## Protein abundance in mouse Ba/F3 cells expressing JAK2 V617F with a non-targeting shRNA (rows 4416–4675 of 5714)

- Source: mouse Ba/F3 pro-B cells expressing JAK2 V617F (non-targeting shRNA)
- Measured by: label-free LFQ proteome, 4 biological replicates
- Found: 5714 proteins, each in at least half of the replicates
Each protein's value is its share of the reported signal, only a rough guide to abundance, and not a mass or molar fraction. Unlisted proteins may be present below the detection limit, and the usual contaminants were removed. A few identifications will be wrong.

| gene | protein name | amount (ppm) | detected in |
| --- | --- | --- | --- |
| Haus4 | HAUS augmin-like complex subunit 4 | 8.3 | 4/4 |
| Rpusd2 | Pseudouridylate synthase RPUSD2 | 8.3 | 4/4 |
| Pi4kb | Phosphatidylinositol 4-kinase beta | 8.3 | 4/4 |
| Polr2d | DNA-directed RNA polymerase II subunit RPB4 | 8.3 | 4/4 |
| Stx16 | Syntaxin-16 | 8.3 | 4/4 |
| Lactb | Serine beta-lactamase-like protein LACTB, mitochondrial | 8.2 | 4/4 |
| Hjurp | Holliday junction recognition protein | 8.2 | 4/4 |
| Meaf6 | Chromatin modification-related protein MEAF6 | 8.2 | 4/4 |
| Chchd5 | Coiled-coil-helix-coiled-coil-helix domain-containing protein 5 | 8.2 | 4/4 |
| Pkp4 | Plakophilin-4 | 8.2 | 4/4 |
| Nr3c1 | Glucocorticoid receptor | 8.2 | 4/4 |
| Ubac1 | Ubiquitin-associated domain-containing protein 1 | 8.2 | 4/4 |
| Gemin6 | Gem-associated protein 6 | 8.1 | 3/4 |
| Cdc20 | Cell division cycle protein 20 homolog | 8.1 | 4/4 |
| Knl1 | Outer kinetochore KNL1 complex subunit KNL1 | 8.1 | 4/4 |
| Mrpl35 | Large ribosomal subunit protein bL35m | 8.1 | 4/4 |
| Nsl1 | Kinetochore-associated protein NSL1 homolog | 8.1 | 4/4 |
| Arl6ip4 | ADP-ribosylation factor-like protein 6-interacting protein 4 | 8.1 | 4/4 |
| Rassf5 | Ras association domain-containing protein 5 | 8.1 | 4/4 |
| Plekha5 | Pleckstrin homology domain containing, family A member 5 | 8.1 | 4/4 |
| Cenph | Centromere protein H | 8.1 | 4/4 |
| Mllt10 | Protein AF-10 | 8.1 | 4/4 |
| Igsf8 | Immunoglobulin superfamily member 8 | 8.1 | 4/4 |
| Slc9a1 | Sodium/hydrogen exchanger 1 | 8.1 | 4/4 |
| Gfer | FAD-linked sulfhydryl oxidase ALR | 8.1 | 4/4 |
| Slc25a22 | Mitochondrial glutamate carrier 1 | 8 | 4/4 |
| Rassf2 | Ras association domain-containing protein 2 | 8 | 4/4 |
| Mecp2 | Methyl-CpG-binding protein 2 | 8 | 4/4 |
| Hs2st1 | Heparan sulfate 2-O-sulfotransferase 1 | 8 | 4/4 |
| Lyplal1 | Lysophospholipase-like protein 1 | 8 | 4/4 |
| Mga | MAX gene-associated protein | 8 | 4/4 |
| Wdfy1 | WD repeat and FYVE domain-containing protein 1 | 8 | 4/4 |
| Homer1 | Homer protein homolog 1 | 8 | 4/4 |
| Ormdl2 | ORM1-like protein 2 | 8 | 4/4 |
| H2-T23 | H-2 class I histocompatibility antigen, D-37 alpha chain | 8 | 4/4 |
| Sirt5 | NAD-dependent protein deacylase sirtuin-5, mitochondrial | 8 | 4/4 |
| Abraxas1 | BRCA1-A complex subunit Abraxas 1 | 8 | 4/4 |
| Man1a2 | Mannosyl-oligosaccharide 1,2-alpha-mannosidase IB | 8 | 4/4 |
| Phf14 | PHD finger protein 14 | 7.9 | 4/4 |
| Dock5 | Dedicator of cytokinesis protein 5 | 7.9 | 4/4 |
| Psen2 | Presenilin-2 | 7.9 | 4/4 |
| Cdk5 | Cyclin-dependent kinase 5 | 7.9 | 4/4 |
| Spg7 | Mitochondrial inner membrane m-AAA protease component paraplegin | 7.9 | 4/4 |
| Txnip | Thioredoxin-interacting protein | 7.9 | 4/4 |
| Tmem97 | Sigma intracellular receptor 2 | 7.9 | 4/4 |
| Tlk1 | Serine/threonine-protein kinase tousled-like 1 | 7.9 | 4/4 |
| Znf568 | Zinc finger protein 568 | 7.9 | 4/4 |
| Znf609 | Zinc finger protein 609 | 7.9 | 4/4 |
| Ube2r2 | Ubiquitin-conjugating enzyme E2 R2 | 7.9 | 4/4 |
| Minpp1 | Multiple inositol polyphosphate phosphatase 1 | 7.9 | 4/4 |
| Pan3 | PAN2-PAN3 deadenylation complex subunit Pan3 | 7.8 | 4/4 |
| Ska3 | SKA complex subunit 3 | 7.8 | 4/4 |
| Naa16 | N-alpha-acetyltransferase 16, NatA auxiliary subunit | 7.8 | 4/4 |
| Med10 | Mediator of RNA polymerase II transcription subunit 10 | 7.8 | 4/4 |
| Rbm33 | RNA-binding protein 33 | 7.8 | 4/4 |
| Mis12 | Protein MIS12 homolog | 7.8 | 4/4 |
| Ubr3 | E3 ubiquitin-protein ligase UBR3 | 7.8 | 4/4 |
| Dera | Deoxyribose-phosphate aldolase | 7.8 | 4/4 |
| Phf10 | PHD finger protein 10 | 7.8 | 4/4 |
| Slc4a7 | Sodium bicarbonate cotransporter 3 | 7.8 | 4/4 |
| Fv1 | Friend virus susceptibility protein 1 | 7.7 | 4/4 |
| Trappc5 | Trafficking protein particle complex subunit 5 | 7.7 | 4/4 |
| Gnpda1 | Glucosamine-6-phosphate deaminase 1 | 7.7 | 4/4 |
| Gtf2h1 | General transcription factor IIH subunit 1 | 7.7 | 4/4 |
| Rbmx2 | RNA-binding motif protein, X-linked 2 | 7.7 | 4/4 |
| Adam9 | Disintegrin and metalloproteinase domain-containing protein 9 | 7.7 | 4/4 |
| Zfp512b | Zinc finger protein 512B | 7.7 | 4/4 |
| Asnsd1 | Asparagine synthetase domain containing 1 | 7.7 | 4/4 |
| Cdca3 | Cell division cycle-associated protein 3 | 7.7 | 4/4 |
| Mtrr | Methionine synthase reductase | 7.7 | 4/4 |
| Ranbp17 | Ran-binding protein 17 | 7.7 | 4/4 |
| Ralgapb | Ral GTPase-activating protein subunit beta | 7.7 | 4/4 |
| Banp | Protein BANP | 7.7 | 4/4 |
| Tes | Testin | 7.7 | 4/4 |
| Wipi2 | WD repeat domain phosphoinositide-interacting protein 2 | 7.6 | 4/4 |
| Cyld | Ubiquitin carboxyl-terminal hydrolase CYLD | 7.6 | 4/4 |
| Igtp | Immunity-related GTPase family M protein 3 | 7.6 | 4/4 |
| Fem1b | Protein fem-1 homolog B | 7.6 | 4/4 |
| Arhgap18 | Rho GTPase-activating protein 18 | 7.6 | 4/4 |
| Rabl3 | Rab-like protein 3 | 7.6 | 4/4 |
| Phf2 | Lysine-specific demethylase PHF2 | 7.6 | 4/4 |
| Kdelr1 | ER lumen protein-retaining receptor 1 | 7.6 | 4/4 |
| Tent4b | Terminal nucleotidyltransferase 4B | 7.6 | 4/4 |
| Msra | Mitochondrial peptide methionine sulfoxide reductase | 7.6 | 4/4 |
| Vmp1 | Vacuole membrane protein 1 | 7.6 | 4/4 |
| Vrk3 | Serine/threonine-protein kinase VRK3 | 7.6 | 4/4 |
| Ebf2 | Transcription factor COE2 | 7.6 | 4/4 |
| Nsmaf | Protein FAN | 7.5 | 4/4 |
| Dipk2a | Divergent protein kinase domain 2A | 7.5 | 4/4 |
| Wdr53 | WD repeat-containing protein 53 | 7.5 | 4/4 |
| Znrf2 | E3 ubiquitin-protein ligase ZNRF2 | 7.5 | 4/4 |
| Supt7l | STAGA complex 65 subunit gamma | 7.5 | 4/4 |
| Sphk2 | Sphingosine kinase 2 | 7.5 | 4/4 |
| Heatr5a | HEAT repeat-containing protein 5A | 7.5 | 4/4 |
| Hdac8 | Histone deacetylase 8 | 7.5 | 4/4 |
| Pi4k2b | Phosphatidylinositol 4-kinase type 2-beta | 7.5 | 4/4 |
| Txndc15 | Thioredoxin domain-containing protein 15 | 7.5 | 4/4 |
| Pign | GPI ethanolamine phosphate transferase 1 | 7.4 | 4/4 |
| Rreb1 | Ras-responsive element-binding protein 1 | 7.4 | 4/4 |
| Mtss1 | Protein MTSS 1 | 7.4 | 4/4 |
| Mier1 | Mesoderm induction early response protein 1 | 7.4 | 4/4 |
| Dpp8 | Dipeptidyl peptidase 8 | 7.4 | 4/4 |
| Amfr | E3 ubiquitin-protein ligase AMFR | 7.4 | 4/4 |
| Id1 | DNA-binding protein inhibitor ID-1 | 7.4 | 4/4 |
| Mcrip2 | MAPK regulated corepressor interacting protein 2 | 7.4 | 4/4 |
| Xrcc4 | DNA repair protein XRCC4 | 7.4 | 4/4 |
| Kifbp | KIF-binding protein | 7.4 | 4/4 |
| Rgs14 | Regulator of G-protein signaling 14 | 7.4 | 4/4 |
| G6pc3 | Glucose-6-phosphatase 3 | 7.4 | 4/4 |
| Nsmce3 | Non-structural maintenance of chromosomes element 3 homolog | 7.4 | 4/4 |
| Ubxn2b | UBX domain-containing protein 2B | 7.4 | 4/4 |
| Alg5 | Dolichyl-phosphate beta-glucosyltransferase | 7.4 | 4/4 |
| Abhd10 | Palmitoyl-protein thioesterase ABHD10, mitochondrial | 7.3 | 4/4 |
| Dolpp1 | Dolichyldiphosphatase 1 | 7.3 | 4/4 |
| Casp9 | Caspase-9 | 7.3 | 4/4 |
| Pop4 | Ribonuclease P protein subunit p29 | 7.3 | 4/4 |
| Cnot8 | CCR4-NOT transcription complex subunit 8 | 7.3 | 4/4 |
| Ttpal | Alpha-tocopherol transfer protein-like | 7.3 | 4/4 |
| Iqsec1 | IQ motif and SEC7 domain-containing protein 1 | 7.3 | 4/4 |
| Tor1a | Torsin-1A | 7.3 | 4/4 |
| Erlin1 | Erlin-1 | 7.3 | 4/4 |
| Tbc1d10b | TBC1 domain family member 10B | 7.3 | 4/4 |
| Yipf6 | Protein YIPF6 | 7.3 | 4/4 |
| Tfap4 | Activator protein 4 | 7.3 | 4/4 |
| Sin3b | Paired amphipathic helix protein Sin3b | 7.3 | 4/4 |
| Serpinb9b | R86 | 7.2 | 4/4 |
| Pts | 6-pyruvoyl tetrahydrobiopterin synthase | 7.2 | 4/4 |
| Rbmx | RNA-binding motif protein, X chromosome | 7.2 | 4/4 |
| Nfrkb | Nuclear factor related to kappa-B-binding protein | 7.2 | 4/4 |
| Srpk2 | SRSF protein kinase 2 | 7.2 | 4/4 |
| Senp1 | Sentrin-specific protease 1 | 7.2 | 4/4 |
| Rb1cc1 | RB1-inducible coiled-coil protein 1 | 7.2 | 4/4 |
| Brca1 | Breast cancer type 1 susceptibility protein homolog | 7.2 | 4/4 |
| Nras | GTPase NRas | 7.2 | 4/4 |
| Dicer1 | Endoribonuclease Dicer | 7.2 | 4/4 |
| Ppp2r5c | Serine/threonine-protein phosphatase 2A 56 kDa regulatory subunit gamma isoform | 7.2 | 3/4 |
| Asxl1 | Polycomb group protein ASXL1 | 7.2 | 4/4 |
| Acy3 | N-acyl-aromatic-L-amino acid amidohydrolase (carboxylate-forming) | 7.2 | 4/4 |
| Abhd12 | Lysophosphatidylserine lipase ABHD12 | 7.2 | 4/4 |
| Foxk2 | Forkhead box protein K2 | 7.2 | 4/4 |
| Mitd1 | MIT domain-containing protein 1 | 7.2 | 4/4 |
| Prr11 | Proline-rich protein 11 | 7.1 | 4/4 |
| Fbxo7 | F-box only protein 7 | 7.1 | 4/4 |
| Adam17 | Disintegrin and metalloproteinase domain-containing protein 17 | 7.1 | 4/4 |
| Faah | Fatty-acid amide hydrolase 1 | 7.1 | 4/4 |
| Map3k4 | Mitogen-activated protein kinase kinase kinase 4 | 7.1 | 4/4 |
| Pex6 | Peroxisomal ATPase PEX6 | 7.1 | 4/4 |
| Cdca5 | Sororin | 7.1 | 4/4 |
| Tprkb | EKC/KEOPS complex subunit Tprkb | 7.1 | 4/4 |
| Crtc2 | CREB-regulated transcription coactivator 2 | 7.1 | 4/4 |
| Mfap3 | Microfibril-associated glycoprotein 3 | 7.1 | 4/4 |
| Bnip3l | BCL2/adenovirus E1B 19 kDa protein-interacting protein 3-like | 7.1 | 4/4 |
| Sorbs1 | Sorbin and SH3 domain-containing protein 1 | 7 | 4/4 |
| Dnajb4 | DnaJ homolog subfamily B member 4 | 7 | 4/4 |
| Fbxw11/Btrc | F-box/WD repeat-containing protein 11 | 7 | 4/4 |
| Trappc9 | Trafficking protein particle complex subunit 9 | 7 | 4/4 |
| Bcl10 | B-cell lymphoma/leukemia 10 | 7 | 4/4 |
| Ankrd54 | Ankyrin repeat domain-containing protein 54 | 7 | 4/4 |
| Gps2 | G protein pathway suppressor 2 | 7 | 4/4 |
| Vkorc1l1 | Vitamin K epoxide reductase complex subunit 1-like protein 1 | 7 | 4/4 |
| Lgals8 | Galectin-8 | 7 | 4/4 |
| Prelid1 | PRELI domain-containing protein 1, mitochondrial | 7 | 4/4 |
| Nipsnap3b | Protein NipSnap homolog 3B | 7 | 4/4 |
| Gng10 | Guanine nucleotide-binding protein G(I)/G(S)/G(O) subunit gamma-10 | 7 | 3/4 |
| Prkd2 | Serine/threonine-protein kinase D2 | 7 | 4/4 |
| Med21 | Mediator of RNA polymerase II transcription subunit 21 | 6.9 | 4/4 |
| Crtc1 | CREB-regulated transcription coactivator 1 | 6.9 | 4/4 |
| Pou2f1 | POU domain, class 2, transcription factor 1 | 6.9 | 4/4 |
| Znf428 | Zinc finger protein 428 | 6.9 | 4/4 |
| Cdc37l1 | Hsp90 co-chaperone Cdc37-like 1 | 6.9 | 4/4 |
| Sec14l2 | SEC14-like protein 2 | 6.9 | 4/4 |
| Ccdc51 | Mitochondrial potassium channel | 6.9 | 4/4 |
| Usp28 | Ubiquitin carboxyl-terminal hydrolase 28 | 6.9 | 4/4 |
| Hacl1 | 2-hydroxyacyl-CoA lyase 1 | 6.9 | 4/4 |
| Tfcp2 | Alpha-globin transcription factor CP2 | 6.9 | 4/4 |
| Pdk1 | [Pyruvate dehydrogenase (acetyl-transferring)] kinase isozyme 1, mitochondrial | 6.9 | 4/4 |
| Snrnp27 | U4/U6.U5 small nuclear ribonucleoprotein 27 kDa protein | 6.9 | 4/4 |
| Ambra1 | Activating molecule in BECN1-regulated autophagy protein 1 | 6.8 | 4/4 |
| Ulbp1 | UL16 binding protein 1 | 6.8 | 4/4 |
| Dcaf5 | DDB1- and CUL4-associated factor 5 | 6.8 | 4/4 |
| Med16 | Mediator of RNA polymerase II transcription subunit 16 | 6.8 | 4/4 |
| Smn1 | Survival motor neuron protein | 6.8 | 4/4 |
| Siae | Sialate O-acetylesterase | 6.8 | 4/4 |
| Zfyve19 | Abscission/NoCut checkpoint regulator | 6.8 | 4/4 |
| Bnip2 | BCL2/adenovirus E1B 19 kDa protein-interacting protein 2 | 6.8 | 4/4 |
| Rnf149 | E3 ubiquitin-protein ligase RNF149 | 6.8 | 4/4 |
| Ubn1 | Ubinuclein-1 | 6.8 | 4/4 |
| Irf2bpl | Probable E3 ubiquitin-protein ligase IRF2BPL | 6.8 | 4/4 |
| Becn1 | Beclin-1 | 6.8 | 4/4 |
| Trappc13 | Trafficking protein particle complex subunit 13 | 6.8 | 4/4 |
| Trpm7 | Transient receptor potential cation channel subfamily M member 7 | 6.8 | 4/4 |
| Rbbp9 | Serine hydrolase RBBP9 | 6.8 | 4/4 |
| Rnf123 | E3 ubiquitin-protein ligase RNF123 | 6.8 | 4/4 |
| Agfg2 | Arf-GAP domain and FG repeat-containing protein 2 | 6.8 | 4/4 |
| Cdca7l | Cell division cycle-associated 7-like protein | 6.8 | 4/4 |
| Mis18a | Protein Mis18-alpha | 6.8 | 4/4 |
| Selenos | Selenoprotein S | 6.8 | 4/4 |
| Pja1 | E3 ubiquitin-protein ligase Praja-1 | 6.7 | 4/4 |
| Runx3/Runx2 | Runt-related transcription factor 3 | 6.7 | 4/4 |
| Jade3 | Protein Jade-3 | 6.7 | 3/4 |
| Adat2 | tRNA-specific adenosine deaminase 2 | 6.7 | 4/4 |
| Mmgt1 | ER membrane protein complex subunit 5 | 6.7 | 4/4 |
| Tor1aip2 | Torsin-1A-interacting protein 2, isoform IFRG15 | 6.7 | 4/4 |
| Nsun4 | 5-cytosine rRNA methyltransferase NSUN4 | 6.7 | 4/4 |
| Nol12 | Nucleolar protein 12 | 6.7 | 4/4 |
| Cog8 | Conserved oligomeric Golgi complex subunit 8 | 6.7 | 4/4 |
| Dym | Dymeclin | 6.7 | 4/4 |
| Osbpl9 | Oxysterol-binding protein-related protein 9 | 6.7 | 4/4 |
| Herpud1 | Homocysteine-responsive endoplasmic reticulum-resident ubiquitin-like domain member 1 protein | 6.7 | 4/4 |
| Gcdh | Glutaryl-CoA dehydrogenase, mitochondrial | 6.7 | 4/4 |
| Phaf1 | Phagosome assembly factor 1 | 6.7 | 4/4 |
| Tonsl | Tonsoku-like protein | 6.7 | 4/4 |
| Nrf1 | Nuclear respiratory factor 1 | 6.6 | 4/4 |
| Fyttd1 | UAP56-interacting factor | 6.6 | 4/4 |
| Ino80e | INO80 complex subunit E | 6.6 | 4/4 |
| Eif2ak4 | eIF-2-alpha kinase GCN2 | 6.6 | 4/4 |
| Tspan4 | Tetraspanin-4 | 6.6 | 4/4 |
| Sapcd2 | Suppressor APC domain-containing protein 2 | 6.6 | 4/4 |
| Fam193a | Protein FAM193A | 6.6 | 4/4 |
| Vps72 | Vacuolar protein sorting-associated protein 72 homolog | 6.6 | 4/4 |
| Bag4 | BAG family molecular chaperone regulator 4 | 6.6 | 4/4 |
| Vma12 | Vacuolar ATPase assembly protein VMA12 | 6.6 | 4/4 |
| Fcho1 | F-BAR domain only protein 1 | 6.6 | 4/4 |
| Slc25a17 | Peroxisomal membrane protein PMP34 | 6.6 | 4/4 |
| Auh | Methylglutaconyl-CoA hydratase, mitochondrial | 6.6 | 4/4 |
| Lamtor2 | Ragulator complex protein LAMTOR2 | 6.6 | 4/4 |
| Fdft1 | Squalene synthase | 6.6 | 4/4 |
| Rnf25 | E3 ubiquitin-protein ligase RNF25 | 6.6 | 4/4 |
| Egln1 | Egl nine homolog 1 | 6.6 | 4/4 |
| Ca13 | Carbonic anhydrase 13 | 6.6 | 4/4 |
| Zhx1 | Zinc fingers and homeoboxes protein 1 | 6.6 | 4/4 |
| Mms22l | Protein MMS22-like | 6.6 | 4/4 |
| Tmem70 | Transmembrane protein 70, mitochondrial | 6.5 | 4/4 |
| Smg7 | Nonsense-mediated mRNA decay factor SMG7 | 6.5 | 4/4 |
| Acp2 | Lysosomal acid phosphatase | 6.5 | 4/4 |
| Laptm5 | Lysosomal-associated transmembrane protein 5 | 6.5 | 4/4 |
| Rbm45 | RNA-binding protein 45 | 6.5 | 4/4 |
| Uqcc1 | Ubiquinol-cytochrome c reductase complex assembly factor 1 | 6.5 | 4/4 |
| Ralgapa2 | Ral GTPase-activating protein subunit alpha-2 | 6.5 | 4/4 |
| Nfkbib | NF-kappa-B inhibitor beta | 6.5 | 4/4 |
| Taok2 | Serine/threonine-protein kinase TAO2 | 6.5 | 4/4 |
| Ptar1 | Protein prenyltransferase alpha subunit repeat containing 1 | 6.5 | 4/4 |
| Cenpk | Centromere protein K | 6.5 | 4/4 |
| Nenf | Neudesin | 6.4 | 4/4 |
| Orc5 | Origin recognition complex subunit 5 | 6.4 | 4/4 |
| Cep131 | Centrosomal protein of 131 kDa | 6.4 | 4/4 |
| Pex13 | Peroxisomal membrane protein PEX13 | 6.4 | 4/4 |
| Atf7ip | Activating transcription factor 7-interacting protein 1 | 6.4 | 4/4 |
| Lrrc8c | Volume-regulated anion channel subunit LRRC8C | 6.4 | 4/4 |
| Mib1 | E3 ubiquitin-protein ligase MIB1 | 6.3 | 4/4 |
| Setdb1 | Histone-lysine N-methyltransferase SETDB1 | 6.3 | 4/4 |
| F11r | Junctional adhesion molecule A | 6.3 | 4/4 |
| Taf12 | Transcription initiation factor TFIID subunit 12 | 6.3 | 4/4 |
| Armh3 | Armadillo-like helical domain-containing protein 3 | 6.3 | 4/4 |
| Tm7sf3 | Transmembrane 7 superfamily member 3 | 6.3 | 4/4 |
| Rin3 | Ras and Rab interactor 3 | 6.3 | 4/4 |
| Yif1b | Protein YIF1B | 6.3 | 4/4 |
| Bet1 | BET1 homolog | 6.3 | 4/4 |
| Appbp2 | Amyloid protein-binding protein 2 | 6.3 | 4/4 |
| Arap1 | Arf-GAP with Rho-GAP domain, ANK repeat and PH domain-containing protein 1 | 6.3 | 4/4 |